**LRIT1 – Leucine-rich repeat, immunoglobulin-like domain and transmembrane domain-containing protein 1 in Homo sapiens**

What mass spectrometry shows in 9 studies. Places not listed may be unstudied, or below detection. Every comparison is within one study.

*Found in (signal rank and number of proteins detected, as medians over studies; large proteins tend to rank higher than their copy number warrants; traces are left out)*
lens capsule | #63 of 680 (2 studies, 39 to 87)
inner limiting membrane | #130 of 670 (1 study)
epiretinal membrane | #260 of 1200 (1 study)
vitreous humor | #280 of 600 (2 studies, 240 to 310)
anterior lens capsule | #1200 of 5500 (1 study)
aqueous humor | #540 of 1100 (3 studies, 310 to 630)

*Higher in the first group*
human KOLF2.1J iPSCs differentiated into neurons in culture; day 7 of neuronal differentiation vs undifferentiated iPSCs: 49-fold (n=5)
human KOLF2.1J iPSCs differentiated into neurons in culture; day 28 of neuronal differentiation vs undifferentiated iPSCs: 46-fold (n=5)